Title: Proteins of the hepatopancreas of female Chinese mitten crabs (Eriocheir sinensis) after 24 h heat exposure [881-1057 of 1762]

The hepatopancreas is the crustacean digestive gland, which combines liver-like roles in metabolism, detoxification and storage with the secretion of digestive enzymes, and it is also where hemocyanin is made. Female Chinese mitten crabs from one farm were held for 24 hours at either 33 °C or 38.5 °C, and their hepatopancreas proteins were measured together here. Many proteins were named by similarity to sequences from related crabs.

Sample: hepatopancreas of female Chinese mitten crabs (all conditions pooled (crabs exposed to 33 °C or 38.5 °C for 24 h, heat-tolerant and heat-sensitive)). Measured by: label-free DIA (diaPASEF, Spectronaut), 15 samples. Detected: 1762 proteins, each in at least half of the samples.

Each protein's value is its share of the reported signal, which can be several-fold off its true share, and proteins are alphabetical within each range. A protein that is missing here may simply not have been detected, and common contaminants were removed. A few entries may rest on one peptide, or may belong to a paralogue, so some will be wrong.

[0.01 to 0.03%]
id	accession	description	matched species
AHSA1	ncbi_126981699	XP_045101414.1 activator of 90 kDa heat shock protein ATPase homolog 1-like	Portunus trituberculatus
Aldh16a1	ncbi_126987128	XP_045122856.1 aldehyde dehydrogenase family 16 member A1-like	Portunus trituberculatus
ALDH1L2	ncbi_126999349	XP_045104424.1 cytosolic 10-formyltetrahydrofolate dehydrogenase-like	Portunus trituberculatus
ALF	ncbi_126983523	ADZ46233.1 anti-lipopolysaccharide factor 3	Eriocheir sinensis
ANKMY2	ncbi_126998785	XP_045136141.1 ankyrin repeat and MYND domain-containing protein 2-like	Portunus trituberculatus
Arf102F	ncbi_127006684	XP_042233934.1 ADP-ribosylation factor 4	Homarus americanus
betaTub56D	ncbi_126983861	XP_042237847.1 tubulin beta chain-like	Homarus americanus
Bre1	ncbi_126997621	XP_045610581.1 E3 ubiquitin-protein ligase Bre1-like	Procambarus clarkii
C2CD2	ncbi_127008574	XP_045124607.1 LOW QUALITY PROTEIN: uncharacterized protein LOC123512334	Portunus trituberculatus
Cds	ncbi_126996443	XP_045111373.1 phosphatidate cytidylyltransferase, photoreceptor-specific-like	Portunus trituberculatus
CELF1	ncbi_126997495	XP_045111249.1 CUGBP Elav-like family member 2 isoform X13	Portunus trituberculatus
chmp1a	ncbi_127005217	XP_045109727.1 charged multivesicular body protein 1a-like	Portunus trituberculatus
CNOT1	ncbi_127002761	XP_045101435.1 CCR4-NOT transcription complex subunit 1-like isoform X1	Portunus trituberculatus
COL9A1	ncbi_127008658	XP_045124543.1 collagen alpha-2(IX) chain-like isoform X3	Portunus trituberculatus
COPB1	ncbi_127004212	XP_045131057.1 coatomer subunit beta-like	Portunus trituberculatus
csgA	ncbi_126981563	XP_042236487.1 C-factor-like	Homarus americanus
dcaf8	ncbi_127006982	XP_045111006.1 DDB1- and CUL4-associated factor 8-like	Portunus trituberculatus
DNAJB4	ncbi_126990107	XP_045102609.1 dnaJ homolog subfamily B member 4-like	Portunus trituberculatus
Edc4	ncbi_127007905	XP_045119998.1 enhancer of mRNA-decapping protein 4-like isoform X1	Portunus trituberculatus
EFEMP1	ncbi_126982474	XP_045128614.1 fibrillin-1-like	Portunus trituberculatus
eIF2alpha	ncbi_127010087	XP_045132466.1 eukaryotic translation initiation factor 2 subunit 1-like	Portunus trituberculatus
Fam98a	ncbi_127004470	XP_045104453.1 protein FAM98B-like	Portunus trituberculatus
FAS2	ncbi_126995804	KAG0720396.1 Fasciclin-2	Chionoecetes opilio
Faxc	ncbi_126983064	XP_045125613.1 failed axon connections homolog	Portunus trituberculatus
FBN1	ncbi_126987003	XP_045117433.1 LOW QUALITY PROTEIN: fibrillin-2-like	Portunus trituberculatus
Fit1	ncbi_127008943	XP_045102722.1 unc-112-related protein-like isoform X1	Portunus trituberculatus
FKBP4	ncbi_126986893	XP_045117683.1 peptidyl-prolyl cis-trans isomerase FKBP4-like isoform X1	Portunus trituberculatus
flfl	ncbi_126991225	XP_045609562.1 serine/threonine-protein phosphatase 4 regulatory subunit 3-like isoform X4	Procambarus clarkii
flr	ncbi_126994138	XP_045110939.1 actin-interacting protein 1-like isoform X4	Portunus trituberculatus
Frl	ncbi_127009383	XP_045133564.1 formin-like protein isoform X2	Portunus trituberculatus
Gcc2	ncbi_127003371	XP_045136655.1 LOW QUALITY PROTEIN: GRIP and coiled-coil domain-containing protein 2-like	Portunus trituberculatus
hdgfl2	ncbi_126984180	XP_045126134.1 hepatoma-derived growth factor-related protein 2-like isoform X3	Portunus trituberculatus
Hex-t2	ncbi_127005909	XP_045134084.1 hexokinase type 2-like isoform X1	Portunus trituberculatus
Iars1	ncbi_126997699	XP_045135156.1 LOW QUALITY PROTEIN: isoleucine--tRNA ligase, cytoplasmic-like	Portunus trituberculatus
K11H3.3	ncbi_126995491	XP_045114243.1 LOW QUALITY PROTEIN: putative tricarboxylate transport protein, mitochondrial	Portunus trituberculatus
Lrrfip2	ncbi_126985136	XP_045127438.1 cingulin-like isoform X1	Portunus trituberculatus
LYZ	ncbi_126983060	XP_042868765.1 lysozyme C-like	Penaeus japonicus
MAN2C1	ncbi_126997823	XP_045117159.1 alpha-mannosidase 2C1-like isoform X2	Portunus trituberculatus
Mccc2	ncbi_126987243	XP_045112107.1 methylcrotonoyl-CoA carboxylase beta chain, mitochondrial-like	Portunus trituberculatus
MEGF6	ncbi_126981232	XP_045112088.1 signal peptide, CUB and EGF-like domain-containing protein 1	Portunus trituberculatus
MELTF	ncbi_127005009	XP_045105901.1 LOW QUALITY PROTEIN: transferrin-like	Portunus trituberculatus
MFSD5	ncbi_126989821	XP_045107688.1 molybdate-anion transporter-like isoform X1	Portunus trituberculatus
Myo61F	ncbi_127003310	KAG0695254.1 Myosin-IB	Chionoecetes opilio
Naa25	ncbi_126988596	XP_045114710.1 LOW QUALITY PROTEIN: N-alpha-acetyltransferase 25, NatB auxiliary subunit-like	Portunus trituberculatus
ncbi_126981352	ncbi_126981352	ADF87491.1 ferritin 2	Eriocheir sinensis
ncbi_126985195	ncbi_126985195	XP_045109188.1 transient receptor potential channel pyrexia-like isoform X1	Portunus trituberculatus
ncbi_126987444	ncbi_126987444	XP_042218684.1 metalloproteinase inhibitor 3-like	Homarus americanus
ncbi_126995669	ncbi_126995669	KAG0712789.1 hypothetical protein GWK47_017666	Chionoecetes opilio
ncbi_127000810	ncbi_127000810	XP_045107284.1 collectin-12-like	Portunus trituberculatus
ncbi_127002469	ncbi_127002469	XP_045126026.1 uncharacterized protein LOC123513163	Portunus trituberculatus
ncbi_127006716	ncbi_127006716	XP_045601247.1 gem-associated protein 5-like isoform X1	Procambarus clarkii
ncbi_127006727	ncbi_127006727	XP_045109691.1 uncharacterized protein LOC123503756	Portunus trituberculatus
ncbi_127007660	ncbi_127007660	XP_045120092.1 NADH dehydrogenase [ubiquinone] 1 beta subcomplex subunit 10-like	Portunus trituberculatus
ncbi_127007705	ncbi_127007705	XP_045120243.1 LOW QUALITY PROTEIN: ankyrin repeat domain-containing protein 26-like	Portunus trituberculatus
ncbi_127007963	ncbi_127007963	XP_045119697.1 apolipophorins-like	Portunus trituberculatus
ncbi_127008204	ncbi_127008204	XP_045123316.1 plasminogen activator inhibitor 1 RNA-binding protein-like isoform X2	Portunus trituberculatus
ncbi_127008378	ncbi_127008378	KAG0726647.1 Low-density lipoprotein receptor-related protein 2	Chionoecetes opilio
ncbi_127008864	ncbi_127008864	XP_045103057.1 uncharacterized protein LOC123499309 isoform X1	Portunus trituberculatus
ncbi_127008981	ncbi_127008981	KAG0716801.1 Heat shock protein 22	Chionoecetes opilio
ND-42	ncbi_127007875	XP_045119551.1 NADH dehydrogenase [ubiquinone] 1 alpha subcomplex subunit 10, mitochondrial-like isoform X1	Portunus trituberculatus
NDUFA5	ncbi_127006952	XP_045134504.1 NADH dehydrogenase [ubiquinone] 1 alpha subcomplex subunit 5-like	Portunus trituberculatus
P4HA1	ncbi_126980843	XP_045113671.1 prolyl 4-hydroxylase subunit alpha-1-like isoform X2	Portunus trituberculatus
PCBP3	ncbi_127010144	XP_045135441.1 poly(rC)-binding protein 3-like isoform X1	Portunus trituberculatus
PEAMT	ncbi_127001606	XP_045112540.1 phosphomethylethanolamine N-methyltransferase-like	Portunus trituberculatus
Pgant6	ncbi_126981697	XP_045101862.1 N-acetylgalactosaminyltransferase 6-like	Portunus trituberculatus
PHGDH	ncbi_127004364	XP_045103586.1 D-3-phosphoglycerate dehydrogenase-like	Portunus trituberculatus
Picot	ncbi_126984586	KAG0717620.1 putative inorganic phosphate cotransporter	Chionoecetes opilio
PLD1	ncbi_127002058	XP_045101562.1 phospholipase D alpha 1-like isoform X1	Portunus trituberculatus
PRRC2A	ncbi_126995244	XP_045116128.1 protein PRRC2C-like	Portunus trituberculatus
PSAP	ncbi_126995655	XP_045128493.1 prosaposin-like	Portunus trituberculatus
RAD23A	ncbi_126988806	XP_045132143.1 UV excision repair protein RAD23 homolog B-like	Portunus trituberculatus
RAI1	ncbi_126995942	XP_045121242.1 decapping and exoribonuclease protein-like	Portunus trituberculatus
RANBP3	ncbi_127008339	XP_045123383.1 uncharacterized protein DDB_G0271670-like isoform X1	Portunus trituberculatus
RDH12	ncbi_126997473	KAG0727808.1 Retinol dehydrogenase 12	Chionoecetes opilio
Rheb	ncbi_127007844	ADV76254.1 Ras homolog enriched in brain	Gecarcinus lateralis
RPS2	ncbi_127006634	XP_045122112.1 40S ribosomal protein S2	Portunus trituberculatus
sae1	ncbi_127008653	AGC75066.1 SUMO-activating enzyme subunit 1	Eriocheir sinensis
SDC2	ncbi_126986161	XP_045103890.1 syndecan-like	Portunus trituberculatus
sgk1-a	ncbi_127001271	XP_045132506.1 serine/threonine-protein kinase Sgk1-like isoform X1	Portunus trituberculatus
specc1l	ncbi_126996235	XP_045121110.1 LOW QUALITY PROTEIN: cytospin-A-like	Portunus trituberculatus
Sra-1	ncbi_127007682	XP_045119572.1 cytoplasmic FMR1-interacting protein-like isoform X1	Portunus trituberculatus
Swip-1	ncbi_126998956	XP_042218135.1 EF-hand domain-containing protein D2 homolog	Homarus americanus
sympp	ncbi_127006955	XP_045110464.1 pantetheinase-like	Portunus trituberculatus
TBC1D20	ncbi_127000443	XP_045121570.1 LOW QUALITY PROTEIN: TBC1 domain family member 20-like	Portunus trituberculatus
Tmpo	ncbi_127008295	XP_045122983.1 lamina-associated polypeptide 2, isoforms beta/delta/epsilon/gamma-like isoform X1	Portunus trituberculatus
Tomm70	ncbi_127007308	XP_045127098.1 mitochondrial import receptor subunit TOM70-like	Portunus trituberculatus
Trap1	ncbi_127001675	XP_045113464.1 heat shock protein 75 kDa, mitochondrial-like	Portunus trituberculatus
TXNDC5	ncbi_126996464	XP_045111657.1 thioredoxin domain-containing protein 5 homolog	Portunus trituberculatus
Txnl1	ncbi_127001303	XP_045132284.1 thioredoxin-like protein 1	Portunus trituberculatus
unc-22	ncbi_126983825	XP_045118482.1 LOW QUALITY PROTEIN: twitchin-like	Portunus trituberculatus
USP32	ncbi_126998287	XP_045101683.1 ubiquitin carboxyl-terminal hydrolase 32-like isoform X2	Portunus trituberculatus
Vapb	ncbi_126993199	XP_045116052.1 vesicle-associated membrane protein-associated protein B-like isoform X2	Portunus trituberculatus
VhaAC39-1	ncbi_126988753	XP_045123694.1 V-type proton ATPase subunit d 1-like	Portunus trituberculatus
XPNPEP1	ncbi_127004894	KAG0722303.1 Xaa-Pro aminopeptidase 1	Chionoecetes opilio
Xrcc6	ncbi_127000900	XP_045106986.1 X-ray repair cross-complementing protein 6-like isoform X1	Portunus trituberculatus

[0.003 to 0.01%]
symbol	accession	protein	organism
ABCD2	ncbi_126980371	XP_045108307.1 LOW QUALITY PROTEIN: ATP-binding cassette sub-family D member 2-like	Portunus trituberculatus
ABCE1	ncbi_127001940	XP_045129942.1 protein Pixie-like	Portunus trituberculatus
acsf2	ncbi_126981351	XP_045112143.1 medium-chain acyl-CoA ligase ACSF2, mitochondrial-like isoform X1	Portunus trituberculatus
AMPD2	ncbi_127010379	XP_042217846.1 AMP deaminase 2-like isoform X2	Homarus americanus
Arpc2	ncbi_126983251	XP_045119069.1 actin-related protein 2/3 complex subunit 2-like isoform X1	Portunus trituberculatus
Arsb	ncbi_126996919	XP_045123836.1 arylsulfatase B-like	Portunus trituberculatus
BRD2	ncbi_126981261	XP_045138491.1 homeotic protein female sterile-like isoform X2	Portunus trituberculatus
casc3	ncbi_127010113	XP_045135287.1 protein CASC3-like isoform X2	Portunus trituberculatus
CCT5	ncbi_126999730	KAG0711919.1 T-complex protein 1 subunit epsilon	Chionoecetes opilio
COPE	ncbi_127009092	KAG0710043.1 Coatomer subunit epsilon	Chionoecetes opilio
Coprox	ncbi_126983459	KAG0693425.1 Oxygen-dependent coproporphyrinogen-III oxidase	Chionoecetes opilio
CRAT	ncbi_126982883	AXY87736.1 carnitine O-acetyltransferase	Eriocheir sinensis
CUL5	ncbi_126991966	XP_045105562.1 cullin-5-like isoform X1	Portunus trituberculatus
DCTN1-p150	ncbi_126982751	XP_045128444.1 dynactin subunit 1-like isoform X2	Portunus trituberculatus
DHX15	ncbi_126986877	XP_045117799.1 putative pre-mRNA-splicing factor ATP-dependent RNA helicase PRP1 isoform X2	Portunus trituberculatus
Dox-A2	ncbi_127005850	XP_045133721.1 probable 26S proteasome non-ATPase regulatory subunit 3	Portunus trituberculatus
eef1a	ncbi_127000799	ATO74507.1 elongation factor 1-alpha	Eriocheir sinensis
Eif4ebp1	ncbi_126996217	ATU81971.1 eukaryotic translation initiation factor 4E-BP	Callinectes sapidus
EIF4G2	ncbi_126999904	AHA61466.1 eukaryotic translation initiation factor 4 gamma	Eriocheir sinensis
ENPP3	ncbi_127008394	XP_045114072.1 ectonucleotide pyrophosphatase/phosphodiesterase family member 3-like	Portunus trituberculatus
Exosc3	ncbi_127009097	XP_045103192.1 exosome complex component RRP40-like	Portunus trituberculatus
F42H10.3	ncbi_127002773	XP_045110129.1 LIM and SH3 domain protein Lasp-like isoform X1	Portunus trituberculatus
FCSK	ncbi_127007785	XP_045120411.1 LOW QUALITY PROTEIN: L-fucose kinase-like	Portunus trituberculatus
for	ncbi_126980970	XP_042243235.1 cGMP-dependent protein kinase, isozyme 2 forms cD5/T2-like isoform X1	Homarus americanus
ftsH2	ncbi_126983762	XP_045114212.1 dentin sialophosphoprotein-like	Portunus trituberculatus
Galphao	ncbi_126991065	XP_042236198.1 guanine nucleotide-binding protein G(o) subunit alpha isoform X5	Homarus americanus
H2A.F/Z	ncbi_126983920	XP_014253097.1 histone H2A.V	Cimex lectularius
Hip1	ncbi_127005868	XP_045133254.1 huntingtin-interacting protein 1-related protein-like isoform X1	Portunus trituberculatus
His2A	ncbi_126989391	XP_021941609.1 histone H2A-like	Zootermopsis nevadensis
Isy1	ncbi_127004773	XP_045136917.1 pre-mRNA-splicing factor ISY1 homolog	Portunus trituberculatus
Leng9	ncbi_126981430	KAG0710823.1 Leukocyte receptor cluster member 9	Chionoecetes opilio
lid2	ncbi_126995710	XP_045128470.1 remodeling and spacing factor 1-like isoform X1	Portunus trituberculatus
lolal	ncbi_126997463	XP_045134466.1 longitudinals lacking protein-like	Portunus trituberculatus
mat2b	ncbi_127008701	XP_045124738.1 methionine adenosyltransferase 2 subunit beta-like isoform X1	Portunus trituberculatus
mboat7	ncbi_127010045	XP_045138233.1 lysophospholipid acyltransferase 7-like	Portunus trituberculatus
menG	ncbi_126989694	XP_045119351.1 methyltransferase-like protein 27 isoform X1	Portunus trituberculatus
mms19	ncbi_127006949	XP_045134456.1 MMS19 nucleotide excision repair protein homolog	Portunus trituberculatus
Mp20	ncbi_127006102	XP_045110236.1 muscle-specific protein 20-like	Portunus trituberculatus
Myo18a	ncbi_126997036	XP_045123920.1 LOW QUALITY PROTEIN: protein piccolo-like	Portunus trituberculatus
mys	ncbi_127005128	AKJ26284.1 integrin	Eriocheir sinensis
ncbi_126985666	ncbi_126985666	KAG0720160.1 hypothetical protein GWK47_006935	Chionoecetes opilio
ncbi_126989861	ncbi_126989861	XP_045117032.1 uncharacterized protein LOC123507841	Portunus trituberculatus
ncbi_126992910	ncbi_126992910	XP_045137248.1 vacuolar protein sorting-associated protein 13-like	Portunus trituberculatus
ncbi_127004331	ncbi_127004331	QDP16282.1 juvenile hormone binding protein 4	Scylla paramamosain
ncbi_127006669	ncbi_127006669	XP_045122220.1 uncharacterized protein LOC123510846 isoform X1	Portunus trituberculatus
ncbi_127008851	ncbi_127008851	XP_045137604.1 uncharacterized protein LOC123519943	Portunus trituberculatus
PFDN4	ncbi_126996146	XP_045121137.1 prefoldin subunit 4-like isoform X3	Portunus trituberculatus
PNN	ncbi_127000113	XP_045132388.1 pinin-like	Portunus trituberculatus
POSTN	ncbi_126986690	XP_045105494.1 serine-rich adhesin for platelets-like	Portunus trituberculatus
PPP1R2	ncbi_126990982	XP_045102982.1 protein phosphatase inhibitor 2-like isoform X1	Portunus trituberculatus
PPP2R5E	ncbi_126984385	XP_045121864.1 serine/threonine-protein phosphatase 2A 56 kDa regulatory subunit epsilon isoform-like	Portunus trituberculatus
Psen1	ncbi_127006574	XP_027236396.1 LOW QUALITY PROTEIN: presenilin-1-like	Penaeus vannamei
RAB10	ncbi_127009290	XP_042213711.1 ras-related protein Rab-10-like	Homarus americanus
Ras64B	ncbi_126999896	XP_042217258.1 ras-like protein 2	Homarus americanus
rebM	ncbi_127007095	KAG0715386.1 putative methyltransferase	Chionoecetes opilio
rg	ncbi_126981753	XP_045138385.1 neurobeachin-like	Portunus trituberculatus
RpL17	ncbi_126999958	XP_045132040.1 60S ribosomal protein L17-like isoform X2	Portunus trituberculatus
RpL31	ncbi_126996430	XP_045111847.1 60S ribosomal protein L31-like	Portunus trituberculatus
RPS19	ncbi_126995304	XP_045113906.1 40S ribosomal protein S19-like isoform X2	Portunus trituberculatus
rudhira	ncbi_127004102	XP_042237211.1 BCAS3 microtubule associated cell migration factor-like isoform X3	Homarus americanus
Rwdd4	ncbi_126982723	XP_045128670.1 RWD domain-containing protein 4-like	Portunus trituberculatus
S	ncbi_127005573	XP_045107887.1 uncharacterized protein LOC123502728 isoform X1	Portunus trituberculatus
SHMT1	ncbi_126989011	XP_045119272.1 serine hydroxymethyltransferase-like	Portunus trituberculatus
SLC25A3	ncbi_127002728	XP_045109943.1 phosphate carrier protein, mitochondrial-like	Portunus trituberculatus
Slc3a2	ncbi_126998009	XP_045116780.1 4F2 cell-surface antigen heavy chain-like isoform X1	Portunus trituberculatus
Slc7a2	ncbi_126980386	XP_045108326.1 high affinity cationic amino acid transporter 1-like isoform X1	Portunus trituberculatus
snRNP-U1-70K	ncbi_126993230	XP_045116303.1 U1 small nuclear ribonucleoprotein 70 kDa-like	Portunus trituberculatus
SPAG9	ncbi_126989037	XP_045119282.1 LOW QUALITY PROTEIN: C-Jun-amino-terminal kinase-interacting protein 4-like	Portunus trituberculatus
spcs2	ncbi_127002889	XP_045109459.1 probable signal peptidase complex subunit 2 isoform X1	Portunus trituberculatus
SPTLC1	ncbi_127006345	XP_045107463.1 serine palmitoyltransferase 1-like isoform X2	Portunus trituberculatus
Suclg2	ncbi_126985213	XP_045125219.1 succinate--CoA ligase	Portunus trituberculatus
Tmem63b	ncbi_127006731	XP_045122159.1 CSC1-like protein 2 isoform X9	Portunus trituberculatus
TUBA1D	ncbi_126982115	XP_045621475.1 tubulin alpha-1 chain-like isoform X1	Procambarus clarkii
ube2ib	ncbi_126981438	ADW82097.1 SUMO-conjugating enzyme	Eriocheir sinensis
Uggt1	ncbi_126996037	XP_045120711.1 UDP-glucose:glycoprotein glucosyltransferase 1-like isoform X3	Portunus trituberculatus
UQCRB	ncbi_126983715	XP_045119462.1 cytochrome b-c1 complex subunit 7-like	Portunus trituberculatus
Ush1g	ncbi_127007336	XP_045128021.1 Usher syndrome type-1G protein-like isoform X1	Portunus trituberculatus
Usp5	ncbi_126985053	XP_045127565.1 ubiquitin carboxyl-terminal hydrolase 5-like	Portunus trituberculatus
Usp8	ncbi_126996212	XP_045120614.1 trichohyalin-like isoform X2	Portunus trituberculatus
VAT1L	ncbi_126984196	XP_045126235.1 synaptic vesicle membrane protein VAT-1 homolog-like	Portunus trituberculatus
WDR37	ncbi_126983921	XP_045118308.1 WD repeat-containing protein 37-like	Portunus trituberculatus
zgc:101851	ncbi_126980277	XP_045602170.1 UPF0538 protein C2orf76 homolog	Procambarus clarkii